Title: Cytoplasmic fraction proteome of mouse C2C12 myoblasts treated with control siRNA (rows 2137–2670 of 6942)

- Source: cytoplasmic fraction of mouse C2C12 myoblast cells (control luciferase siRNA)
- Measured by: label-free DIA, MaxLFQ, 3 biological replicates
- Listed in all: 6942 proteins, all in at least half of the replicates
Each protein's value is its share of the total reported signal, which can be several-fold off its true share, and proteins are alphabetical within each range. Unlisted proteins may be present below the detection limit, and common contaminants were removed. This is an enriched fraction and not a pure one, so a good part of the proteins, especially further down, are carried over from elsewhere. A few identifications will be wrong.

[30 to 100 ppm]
3110082I17Rik (RIKEN cDNA 3110082I17 gene); Aarsd1 (Alanyl-tRNA editing protein Aarsd1); Abcb7 (Iron-sulfur clusters transporter ABCB7, mitochondrial); Abcd3 (ATP-binding cassette sub-family D member 3); Abcg2 (Broad substrate specificity ATP-binding cassette transporter ABCG2); Abhd12 (Lysophosphatidylserine lipase ABHD12); Acot8 (Acyl-coenzyme A thioesterase 8); Actl6a (Actin-like protein 6A); Actr10 (Actin-related protein 10); Adam17 (Disintegrin and metalloproteinase domain-containing protein 17); Add2 (Beta-adducin); Adi1 (Acireductone dioxygenase); Adss1 (Adenylosuccinate synthetase isozyme 1); Aebp1 (Adipocyte enhancer-binding protein 1); Afdn (Afadin); Afg2a (ATPase family gene 2 protein homolog A); Agfg2 (Arf-GAP domain and FG repeat-containing protein 2); Agpat4 (1-acyl-sn-glycerol-3-phosphate acyltransferase delta); Ahnak2 (AHNAK nucleoprotein 2); Aldh7a1 (Alpha-aminoadipic semialdehyde dehydrogenase); Alg5 (Dolichyl-phosphate beta-glucosyltransferase); Alkbh3 (Alpha-ketoglutarate-dependent dioxygenase alkB homolog 3); Amfr (E3 ubiquitin-protein ligase AMFR); Anapc1 (Anaphase-promoting complex subunit 1); Anapc5 (Anaphase-promoting complex subunit 5); Ano10 (Anoctamin-10).
Antxr2 (Anthrax toxin receptor 2); Ap2s1 (AP-2 complex subunit sigma); Apeh (Acylamino-acid-releasing enzyme); App (Amyloid-beta precursor protein); Arfgef2 (Brefeldin A-inhibited guanine nucleotide-exchange protein 2); Arfrp1 (ADP-ribosylation factor-related protein 1); Arhgap17 (Rho GTPase-activating protein 17); Arhgap22 (Rho GTPase-activating protein 22); Arhgdib (Rho GDP-dissociation inhibitor 2); Arl8a (ADP-ribosylation factor-like protein 8A); Armcx4 (Armadillo repeat-containing, X-linked 4); Asl (Argininosuccinate lyase); Atad1 (Outer mitochondrial transmembrane helix translocase); Ate1 (Arginyl-tRNA--protein transferase 1); Atp13a1 (Endoplasmic reticulum transmembrane helix translocase); Atp2b4 (Plasma membrane calcium-transporting ATPase 4); Atp6v1h (V-type proton ATPase subunit H); Aven (Cell death regulator Aven); Babam2 (BRISC and BRCA1-A complex member 2); Bag5 (BAG family molecular chaperone regulator 5); Baiap2l1 (BAR/IMD domain-containing adapter protein 2-like 1); Bphl (Serine hydrolase BPHL); Bpnt1 (3'(2'),5'-bisphosphate nucleotidase 1); Brd4 (Bromodomain-containing protein 4); Bud31 (Protein BUD31 homolog); Ca2 (Carbonic anhydrase 2).
Cacna2d1 (Voltage-dependent calcium channel subunit alpha-2/delta-1); Cacnb3 (Voltage-dependent L-type calcium channel subunit beta-3); Cand2 (Cullin-associated NEDD8-dissociated protein 2); Cask (Peripheral plasma membrane protein CASK); Casp8 (Caspase-8); Casp9 (Caspase-9); Cbr2 (Carbonyl reductase [NADPH] 2); Cbx3 (Chromobox protein homolog 3); Cbx5 (Chromobox protein homolog 5); Cc2d1b (Coiled-coil and C2 domain-containing protein 1B); Ccdc25 (Coiled-coil domain-containing protein 25); Ccdc47 (PAT complex subunit CCDC47); Cdc16 (Cell division cycle protein 16 homolog); Cdc23 (Cell division cycle protein 23 homolog); Cdk18 (Cyclin-dependent kinase 18); Cdk5 (Cyclin-dependent kinase 5); Cdk7 (Cyclin-dependent kinase 7); Cdk9 (Cyclin-dependent kinase 9); Cert1 (Ceramide transfer protein); Cggbp1 (CGG triplet repeat-binding protein 1); Chd4 (Chromodomain-helicase-DNA-binding protein 4); Chmp2a (Charged multivesicular body protein 2a); Cirbp (Cold-inducible RNA-binding protein); Cit (Citron Rho-interacting kinase); Clip2 (CAP-Gly domain-containing linker protein 2); Clpb (Mitochondrial disaggregase).
Clptm1 (Putative lipid scramblase CLPTM1); Clta (Clathrin light chain A); Cnot3 (CCR4-NOT transcription complex subunit 3); Cnot7 (CCR4-NOT transcription complex subunit 7); Cog2 (Conserved oligomeric Golgi complex subunit 2); Cog7 (Conserved oligomeric Golgi complex subunit 7); Col12a1 (Collagen alpha-1(XII) chain); Col5a1 (Collagen alpha-1(V) chain); Commd10 (COMM domain-containing protein 10); Commd3 (COMM domain-containing protein 3); Commd4 (COMM domain-containing protein 4); Commd7 (COMM domain-containing protein 7); Cops8 (COP9 signalosome complex subunit 8); Coro1c (Coronin-1C); Cpox (Oxygen-dependent coproporphyrinogen-III oxidase, mitochondrial); Cpt1a (Carnitine O-palmitoyltransferase 1, liver isoform); Creb1 (Cyclic AMP-responsive element-binding protein 1); Creg1 (Protein CREG1); Crlf1 (Cytokine receptor-like factor 1); Crybg1 (Crystallin beta-gamma domain-containing 1); Cryzl1 (Quinone oxidoreductase-like protein 1); Csnk1e (Casein kinase I isoform epsilon); Ctbp2 (C-terminal-binding protein 2); Cul4a (Cullin-4A); Cybc1 (Cytochrome b-245 chaperone 1); Cyp51a1 (Lanosterol 14-alpha demethylase).
Dapk3 (Death-associated protein kinase 3); Dbi (Acyl-CoA-binding protein); Dbt (Lipoamide acyltransferase component of branched-chain alpha-keto acid dehydrogenase complex, mitochondrial); Dcaf7 (DDB1- and CUL4-associated factor 7); Dctn5 (Dynactin subunit 5); Ddx19a (ATP-dependent RNA helicase DDX19A); Ddx39b (Spliceosome RNA helicase Ddx39b); Ddx42 (ATP-dependent RNA helicase DDX42); Dennd4c (DENN domain-containing protein 4C); Deptor (DEP domain-containing mTOR-interacting protein); Dera (Deoxyribose-phosphate aldolase); Dffa (DNA fragmentation factor subunit alpha); Dhcr7 (7-dehydrocholesterol reductase); Dhrs4 (Dehydrogenase/reductase SDR family member 4); Dis3l2 (DIS3-like exonuclease 2); Dlgap5 (Disks large-associated protein 5); Dnajb6 (DnaJ homolog subfamily B member 6); Dock11 (Dedicator of cytokinesis protein 11); Dpm1 (Dolichol-phosphate mannosyltransferase subunit 1); Dpp7 (Dipeptidyl peptidase 2); Dpp9 (Dipeptidyl peptidase 9); Dsp (Desmoplakin); Dtymk (Thymidylate kinase); Dus3l (tRNA-dihydrouridine(47) synthase [NAD(P)(+)]-like); Dvl2 (Segment polarity protein dishevelled homolog DVL-2); Dynlrb1 (Dynein light chain roadblock-type 1).
Echdc2 (Enoyl-CoA hydratase domain-containing protein 2, mitochondrial); Eef1akmt1 (EEF1A lysine methyltransferase 1); Eef1e1 (Eukaryotic translation elongation factor 1 epsilon-1); Eefsec (Selenocysteine-specific elongation factor); Efhd2 (EF-hand domain-containing protein D2); Ehbp1l1 (EH domain-binding protein 1-like protein 1); Eif1a (Eukaryotic translation initiation factor 1A); Eif4e2 (Eukaryotic translation initiation factor 4E type 2); Elac2 (Zinc phosphodiesterase ELAC protein 2); Elp2 (Elongator complex protein 2); Emc3 (ER membrane protein complex subunit 3); Emc6 (ER membrane protein complex subunit 6); Enpp4 (Bis(5'-adenosyl)-triphosphatase enpp4); Epb41l1 (Band 4.1-like protein 1); Epdr1 (Mammalian ependymin-related protein 1); Eps15 (Epidermal growth factor receptor substrate 15); Erc1 (ELKS/Rab6-interacting/CAST family member 1); Exoc5 (Exocyst complex component 5); Exoc6b (Exocyst complex component 6B); Fam114a1 (Protein Noxp20); Fam177a1 (Protein FAM177A1); Fam3c (Protein FAM3C); Fblim1 (Filamin-binding LIM protein 1); Fbxo22 (F-box only protein 22); Fbxo30 (F-box only protein 30); Fbxw8 (F-box/WD repeat-containing protein 8).
Fcho2 (F-BAR domain only protein 2); Fez2 (Fasciculation and elongation protein zeta-2); Fmnl3 (Formin-like protein 3); Fnbp1l (Formin-binding protein 1-like); Fndc3a (Fibronectin type-III domain-containing protein 3A); Fntb (Protein farnesyltransferase subunit beta); Focad (Focadhesin); Frmd8 (FERM domain-containing protein 8); Fyco1 (FYVE and coiled-coil domain-containing protein 1); Gadd45gip1 (Large ribosomal subunit protein mL64); Galnt2 (Polypeptide N-acetylgalactosaminyltransferase 2); Gcsh (Glycine cleavage system H protein, mitochondrial); Gemin5 (Gem-associated protein 5); Gemin8 (Gem-associated protein 8); Get4 (Golgi to ER traffic protein 4 homolog); Gfm2 (Ribosome-releasing factor 2, mitochondrial); Gga1 (ADP-ribosylation factor-binding protein GGA1); Ggcx (Vitamin K-dependent gamma-carboxylase); Glt8d1 (Glycosyltransferase 8 domain-containing protein 1); Gmpr2 (GMP reductase 2); Gnai3 (Guanine nucleotide-binding protein G(i) subunit alpha-3); Gnao1 (Guanine nucleotide-binding protein G(o) subunit alpha); Gnaq (Guanine nucleotide-binding protein G(q) subunit alpha); Golga1 (Golgin subfamily A member 1); Golga3 (Golgin subfamily A member 3); Golga7 (Golgin subfamily A member 7).
Gphn (Gephyrin); Gpx4 (Phospholipid hydroperoxide glutathione peroxidase GPX4); Grk2 (Beta-adrenergic receptor kinase 1); Grn (Progranulin); Grwd1 (Glutamate-rich WD repeat-containing protein 1); Gsdme (Gasdermin-E); Gstm5 (Glutathione S-transferase Mu 5); Guk1 (Guanylate kinase); Gyg1 (Glycogenin-1); Hat1 (Histone acetyltransferase type B catalytic subunit); Hcfc1 (Host cell factor 1); Hdhd3 (Haloacid dehalogenase-like hydrolase domain-containing protein 3); Hebp1 (Heme-binding protein 1); Hectd3 (E3 ubiquitin-protein ligase HECTD3); Hip1 (Huntingtin-interacting protein 1); Hmbs (Porphobilinogen deaminase); Hpf1 (Histone PARylation factor 1); Hsd17b8 ((3R)-3-hydroxyacyl-CoA dehydrogenase); Hspa12a (Heat shock 70 kDa protein 12A); Iah1 (Isoamyl acetate-hydrolyzing esterase 1 homolog); Ifi204 (Interferon-activable protein 204); Ift56 (Intraflagellar transport protein 56); Igfbp7 (Insulin-like growth factor-binding protein 7); Ilvbl (2-hydroxyacyl-CoA lyase 2); Immt (MICOS complex subunit Mic60); Impa2 (Inositol monophosphatase 2).
Impact (Protein IMPACT); Inpp1 (Inositol polyphosphate 1-phosphatase); Ipo11 (Importin-11); Irf2bp1 (Interferon regulatory factor 2-binding protein 1); Irf2bp2 (Interferon regulatory factor 2-binding protein 2); Irf3 (Interferon regulatory factor 3); Isoc1 (Isochorismatase domain-containing protein 1); Itch (E3 ubiquitin-protein ligase Itchy); Itga6 (Integrin alpha-6); Itgb3 (Integrin beta-3); Itm2b (Integral membrane protein 2B); Ivns1abp (Influenza virus NS1A-binding protein homolog); Jak1 (Tyrosine-protein kinase JAK1); Kank1 (KN motif and ankyrin repeat domains 1); Kdsr (3-ketodihydrosphingosine reductase); Kif15 (Kinesin-like protein KIF15); Kif1c (Kinesin-like protein KIF1C); Kif2c (Kinesin-like protein KIF2C); Kif3a (Kinesin-like protein KIF3A); Kntc1 (Kinetochore-associated protein 1); Larp7 (La-related protein 7); Lgals8 (Galectin-8); Lgals9 (Galectin-9); Lrrc20 (Leucine-rich repeat-containing protein 20); Lrrc58 (Leucine-rich repeat-containing protein 58); Lsm12 (Protein LSM12).
Lsm6 (U6 snRNA-associated Sm-like protein LSm6); Lsm7 (U6 snRNA-associated Sm-like protein LSm7); Lss (Lanosterol synthase); Lxn (Latexin); Ly75 (Lymphocyte antigen 75); Lzic (Protein LZIC); Map2k4 (Dual specificity mitogen-activated protein kinase kinase 4); Map3k3 (Mitogen-activated protein kinase kinase kinase 3); Mark2 (Serine/threonine-protein kinase MARK2); Mavs (Mitochondrial antiviral-signaling protein); Mbnl3 (Muscleblind-like protein 3); Mcat (Malonyl-CoA-acyl carrier protein transacylase, mitochondrial); Mccc1 (Methylcrotonoyl-CoA carboxylase subunit alpha, mitochondrial); Mcmbp (Mini-chromosome maintenance complex-binding protein); Mcu (Calcium uniporter protein, mitochondrial); Mier1 (Mesoderm induction early response protein 1); Mms19 (MMS19 nucleotide excision repair protein homolog); Mocs3 (Adenylyltransferase and sulfurtransferase MOCS3); Mon2 (Protein MON2 homolog); Morf4l1 (Mortality factor 4-like protein 1); Mospd2 (Motile sperm domain-containing protein 2); Mpi (Mannose-6-phosphate isomerase); Mrpl15 (Large ribosomal subunit protein uL15m); Mrpl22 (Large ribosomal subunit protein uL22m); Mrpl44 (Large ribosomal subunit protein mL44); Mrpl47 (Large ribosomal subunit protein uL29m).
Mrpl50 (Large ribosomal subunit protein mL50); Mrpl58 (Large ribosomal subunit protein mL62); Mrps10 (Small ribosomal subunit protein uS10m); Mrps15 (Small ribosomal subunit protein uS15m); Mrps16 (Small ribosomal subunit protein bS16m); Mrps2 (Small ribosomal subunit protein uS2m); Mrps22 (Small ribosomal subunit protein mS22); Mrps23 (Small ribosomal subunit protein mS23); Mrps35 (Small ribosomal subunit protein mS35); Mrps6 (Small ribosomal subunit protein bS6m); Msto1 (Protein misato homolog 1); Mtcl2 (Microtubule cross-linking factor 2); Mtmr6 (Phosphatidylinositol-3,5-bisphosphate 3-phosphatase MTMR6); Myo10 (Unconventional myosin-X); Naa35 (N-alpha-acetyltransferase 35, NatC auxiliary subunit); Naga (Alpha-N-acetylgalactosaminidase); Nck1 (SH2/SH3 adapter protein Nck1); Ndufa12 (NADH dehydrogenase [ubiquinone] 1 alpha subcomplex subunit 12); Ndufaf2 (NADH dehydrogenase [ubiquinone] 1 alpha subcomplex assembly factor 2); Ndufaf7 (Protein arginine methyltransferase NDUFAF7, mitochondrial); Ndufs2 (NADH dehydrogenase [ubiquinone] iron-sulfur protein 2, mitochondrial); Nexn (Nexilin); Nfkb1 (Nuclear factor NF-kappa-B p105 subunit); Ngef (Ephexin-1); Nhlrc2 (NHL repeat-containing protein 2); Nif3l1 (NIF3-like protein 1).
Nipsnap2 (Protein NipSnap homolog 2); Nit2 (Omega-amidase NIT2); Nnt (NAD(P) transhydrogenase, mitochondrial); Nr3c1 (Glucocorticoid receptor); Nt5dc1 (5'-nucleotidase domain-containing protein 1); Ntmt1 (N-terminal Xaa-Pro-Lys N-methyltransferase 1); Nubp1 (Cytosolic Fe-S cluster assembly factor NUBP1); Nudcd3 (NudC domain-containing protein 3); Nudt16 (U8 snoRNA-decapping enzyme); Nuf2 (Kinetochore protein Nuf2); Nup205 (Nucleoporin 205); Obsl1 (Obscurin-like protein 1); Ociad1 (OCIA domain-containing protein 1); Oga (Protein O-GlcNAcase); Opa1 (Dynamin-like GTPase OPA1, mitochondrial); Optn (Optineurin); Osbpl3 (Oxysterol-binding protein-related protein 3); Osgep (tRNA N6-adenosine threonylcarbamoyltransferase); P10404 (MLV-related proviral Env polyprotein); Pacs1 (Phosphofurin acidic cluster sorting protein 1); Panx1 (Pannexin-1); Parp3 (Protein mono-ADP-ribosyltransferase PARP3); Pccb (Propionyl-CoA carboxylase beta chain, mitochondrial); Pdcd2 (Programmed cell death protein 2); Pdcd4 (Programmed cell death protein 4); Pdhx (Pyruvate dehydrogenase protein X component, mitochondrial).
Pdia5 (Protein disulfide-isomerase A5); Pdk3 ([Pyruvate dehydrogenase (acetyl-transferring)] kinase isozyme 3, mitochondrial); Pds5b (Sister chromatid cohesion protein PDS5 homolog B); Pdxk (Pyridoxal kinase); Pef1 (Peflin); Pex14 (Peroxisomal membrane protein PEX14); Pfdn2 (Prefoldin subunit 2); Pgm3 (Phosphoacetylglucosamine mutase); Phax (Phosphorylated adapter RNA export protein); Phc2 (Polyhomeotic-like protein 2); Phldb2 (Pleckstrin homology-like domain family B member 2); Phospho1 (Phosphoethanolamine/phosphocholine phosphatase); Pi4k2a (Phosphatidylinositol 4-kinase type 2-alpha); Pigt (GPI-anchor transamidase component PIGT); Pih1d1 (PIH1 domain-containing protein 1); Pip4p2 (Type 2 phosphatidylinositol 4,5-bisphosphate 4-phosphatase); Pla2g4a (Cytosolic phospholipase A2); Plaat3 (Phospholipase A and acyltransferase 3); Plcd1 (1-phosphatidylinositol 4,5-bisphosphate phosphodiesterase delta-1); Plekha2 (Pleckstrin homology domain-containing family A member 2); Plekhf1 (Pleckstrin homology domain-containing family F member 1); Plin2 (Perilipin-2); Plscr1 (Phospholipid scramblase 1); Pml (Protein PML); Pnkp (Bifunctional polynucleotide phosphatase/kinase); Pnpla6 (Patatin-like phospholipase domain-containing protein 6).
Poglut1 (Protein O-glucosyltransferase 1); Pola2 (DNA polymerase alpha subunit B); Pold1 (DNA polymerase delta catalytic subunit); Poldip3 (Polymerase delta-interacting protein 3); Pole3 (DNA polymerase epsilon subunit 3); Polr2b (DNA-directed RNA polymerase II subunit RPB2); Ppm1a (Protein phosphatase 1A); Ppm1b (Protein phosphatase 1B); Ppme1 (Protein phosphatase methylesterase 1); Ppp2r5a (Serine/threonine-protein phosphatase 2A 56 kDa regulatory subunit alpha isoform); Ppp2r5e (Serine/threonine-protein phosphatase 2A 56 kDa regulatory subunit epsilon isoform); Ppp4c (Serine/threonine-protein phosphatase 4 catalytic subunit); Ppp6r1 (Serine/threonine-protein phosphatase 6 regulatory subunit 1); Ppp6r3 (Serine/threonine-protein phosphatase 6 regulatory subunit 3); Prkab1 (5'-AMP-activated protein kinase subunit beta-1); Prkra (Interferon-inducible double-stranded RNA-dependent protein kinase activator A); Prmt3 (Protein arginine N-methyltransferase 3); Prpf31 (U4/U6 small nuclear ribonucleoprotein Prp31); Prpf38b (Pre-mRNA-splicing factor 38B); Prpf40a (Pre-mRNA-processing factor 40 homolog A); Prrc2a (Protein PRRC2A); Prrx1 (Paired mesoderm homeobox protein 1); Psme2 (Proteasome activator complex subunit 2); Psme4 (Proteasome activator complex subunit 4); Ptcd3 (Small ribosomal subunit protein mS39); Ptges2 (Prostaglandin E synthase 2).
Ptgr2 (Prostaglandin reductase 2); Ptpra (Receptor-type tyrosine-protein phosphatase alpha); Pus1 (Pseudouridylate synthase 1 homolog); Pus10 (tRNA pseudouridine synthase Pus10); Qtrt1 (Queuine tRNA-ribosyltransferase catalytic subunit 1); Rab43 (Ras-related protein Rab-43); Rabep1 (Rab GTPase-binding effector protein 1); Rabgap1 (Rab GTPase-activating protein 1); Rabggtb (Geranylgeranyl transferase type-2 subunit beta); Rap2c (Ras-related protein Rap-2c); Raph1 (Ras association (RalGDS/AF-6) and pleckstrin homology domains 1); Rasa3 (Ras GTPase-activating protein 3); Rbm10 (RNA-binding protein 10); Rbm25 (RNA-binding protein 25); Rbms2 (RNA-binding motif, single-stranded-interacting protein 2); Rfc1 (Replication factor C subunit 1); Rhot1 (Mitochondrial Rho GTPase 1); Riok3 (Serine/threonine-protein kinase RIO3); Ripk2 (Receptor-interacting serine/threonine-protein kinase 2); Rnaseh2a (Ribonuclease H2 subunit A); Rnaseh2b (Ribonuclease H2 subunit B); Rnf126 (E3 ubiquitin-protein ligase RNF126); Rnf20 (E3 ubiquitin-protein ligase BRE1A); Rpp40 (Ribonuclease P protein subunit p40); Rps29 (Small ribosomal subunit protein uS14); Rps6ka4 (Ribosomal protein S6 kinase alpha-4).
Rps6ka5 (Ribosomal protein S6 kinase alpha-5); Rps6kb2 (Ribosomal protein S6 kinase beta-2); Sbno1 (Protein strawberry notch homolog 1); Scrib (Protein scribble homolog); Sdcbp (Syntenin-1); Selenof (Selenoprotein F); Selenon (Selenoprotein N); Septin10 (Septin-10); Serpinb2 (Plasminogen activator inhibitor 2, macrophage); Serpinb8 (Serpin B8); Sestd1 (SEC14 domain and spectrin repeat-containing protein 1); Setd7 (Histone-lysine N-methyltransferase SETD7); Sf3a3 (Splicing factor 3A subunit 3); Sfxn3 (Sideroflexin-3); Sgta (Small glutamine-rich tetratricopeptide repeat-containing protein alpha); Skic3 (Superkiller complex protein 3); Slc12a7 (Solute carrier family 12 member 7); Slc25a10 (Mitochondrial dicarboxylate carrier); Slc38a2 (Sodium-coupled neutral amino acid symporter 2); Slc38a7 (Sodium-coupled neutral amino acid transporter 7); Smarcad1 (SWI/SNF-related matrix-associated actin-dependent regulator of chromatin subfamily A containing DEAD/H box 1); Smc3 (Structural maintenance of chromosomes protein 3); Smchd1 (Structural maintenance of chromosomes flexible hinge domain-containing protein 1); Smu1 (WD40 repeat-containing protein SMU1); Smyd2 (N-lysine methyltransferase SMYD2); Snap29 (Synaptosomal-associated protein 29).
Snap47 (Synaptosomal-associated protein 47); Snrnp200 (U5 small nuclear ribonucleoprotein 200 kDa helicase); Snrpb2 (U2 small nuclear ribonucleoprotein B''); Snrpd1 (Small nuclear ribonucleoprotein Sm D1); Snrpe (Small nuclear ribonucleoprotein E); Sntb2 (Beta-2-syntrophin); Snw1 (SNW domain-containing protein 1); Snx24 (Sorting nexin-24); Snx27 (Sorting nexin-27); Spag7 (Sperm-associated antigen 7); Spart (Spartin); Spats2 (Spermatogenesis-associated serine-rich protein 2); Spc25 (Kinetochore protein Spc25); Specc1l (Cytospin-A); Spg21 (Maspardin); Sppl2a (Signal peptide peptidase-like 2A); Sptlc1 (Serine palmitoyltransferase 1); Srrm1 (Serine/arginine repetitive matrix protein 1); Srsf9 (Serine/arginine-rich splicing factor 9); Ssbp1 (Single-stranded DNA-binding protein, mitochondrial); Stag2 (Cohesin subunit SA-2); Stam (Signal transducing adapter molecule 1); Stat5a (Signal transducer and activator of transcription 5A); Steap2 (Metalloreductase STEAP2); Steep1 (STING ER exit protein); Stim1 (Stromal interaction molecule 1).
Stk10 (Serine/threonine-protein kinase 10); Stk39 (STE20/SPS1-related proline-alanine-rich protein kinase); Stom (Stomatin); Strn4 (Striatin-4); Stx17 (Syntaxin-17); Stx18 (Syntaxin-18); Stxbp3 (Syntaxin-binding protein 3); Suox (Sulfite oxidase, mitochondrial); Supt5h (Transcription elongation factor SPT5); Supt6h (Transcription elongation factor SPT6); Sympk (Symplekin); Syne2 (Nesprin-2); Tanc1 (Protein TANC1); Tars2 (Threonine--tRNA ligase, mitochondrial); Tbc1d1 (TBC1 domain family member 1); Tbc1d17 (TBC1 domain family member 17); Tbc1d23 (TBC1 domain family member 23); Tbc1d5 (TBC1 domain family member 5); Tbce (Tubulin-specific chaperone E); Tbl2 (Transducin beta-like protein 2); Tec (Tyrosine-protein kinase Tec); Tex264 (Testis-expressed protein 264 homolog); Tgfb1i1 (Transforming growth factor beta-1-induced transcript 1 protein); Tk1 (Thymidine kinase, cytosolic); Tmbim6 (Bax inhibitor 1); Tmem109 (Voltage-gated monoatomic cation channel TMEM109).
Tmem19 (Transmembrane protein 19); Tmem214 (Transmembrane protein 214); Tmem33 (Transmembrane protein 33); Tmem63a (Mechanosensitive cation channel TMEM63A); Tmem65 (Transmembrane protein 65); Tmlhe (Trimethyllysine dioxygenase, mitochondrial); Tmx2 (Thioredoxin-related transmembrane protein 2); Tmx4 (Thioredoxin-related transmembrane protein 4); Tom1 (Target of Myb1 membrane trafficking protein); Tor1b (Torsin-1B); Tpbg (Trophoblast glycoprotein); Tpd52 (Tumor protein D52); Trabd (TraB domain-containing protein); Trappc4 (Trafficking protein particle complex subunit 4); Trim16 (Tripartite motif-containing protein 16); Trip11 (Thyroid hormone receptor interactor 11); Trmt112 (Multifunctional methyltransferase subunit TRM112-like protein); Tsfm (Elongation factor Ts, mitochondrial); Ttc3 (E3 ubiquitin-protein ligase TTC3); Ttc39b (Tetratricopeptide repeat protein 39B); Tubgcp2 (Gamma-tubulin complex component 2); Twf2 (Twinfilin-2); Txn2 (Thioredoxin, mitochondrial); Ube2h (Ubiquitin-conjugating enzyme E2 H); Ube2q1 (Ubiquitin-conjugating enzyme E2 Q1); Ube2v1 (Ubiquitin-conjugating enzyme E2 variant 1).
Ube2z (Ubiquitin-conjugating enzyme E2 Z); Ubqln1 (Ubiquilin-1); Ubxn1 (UBX domain-containing protein 1); Ubxn4 (UBX domain-containing protein 4); Ubxn6 (UBX domain-containing protein 6); Uck1 (Uridine-cytidine kinase 1); Ufc1 (Ubiquitin-fold modifier-conjugating enzyme 1); Ufm1 (Ubiquitin-fold modifier 1); Uggt2 (UDP-glucose glycoprotein glucosyltransferase 2); Unc45a (Protein unc-45 homolog A); Unc5b (Netrin receptor UNC5B); Uqcrfs1 (Cytochrome b-c1 complex subunit Rieske, mitochondrial); Usp10 (Ubiquitin carboxyl-terminal hydrolase 10); Usp12 (Ubiquitin carboxyl-terminal hydrolase 12); Usp24 (Ubiquitin carboxyl-terminal hydrolase 24); Usp7 (Ubiquitin carboxyl-terminal hydrolase 7); Usp8 (Ubiquitin carboxyl-terminal hydrolase 8); Vac14 (Protein VAC14 homolog); Vipas39 (Spermatogenesis-defective protein 39 homolog); Vmp1 (Vacuole membrane protein 1); Vps13c (Intermembrane lipid transfer protein VPS13C); Vps16 (Vacuolar protein sorting-associated protein 16 homolog); Vps18 (Vacuolar protein sorting-associated protein 18 homolog); Vps26c (Vacuolar protein sorting-associated protein 26C); Vps45 (Vacuolar protein sorting-associated protein 45); Vps51 (Vacuolar protein sorting-associated protein 51 homolog).
Vta1 (Vacuolar protein sorting-associated protein VTA1 homolog); Vwa8 (von Willebrand factor A domain-containing protein 8); Wdr11 (WD repeat-containing protein 11); Wdr26 (WD repeat-containing protein 26); Wdr82 (WD repeat-containing protein 82); Yipf3 (Protein YIPF3); Yipf4 (Protein YIPF4); Yme1l1 (ATP-dependent zinc metalloprotease YME1L1); Zbtb8os (Protein archease); Zc3h7b (Zinc finger CCCH type-containing 7B); Zcchc24 (Zinc finger CCHC domain-containing protein 24); Zfp36l2 (mRNA decay activator protein ZFP36L2); Znf622 (Cytoplasmic 60S subunit biogenesis factor ZNF622); Zswim8 (Zinc finger SWIM domain-containing protein 8).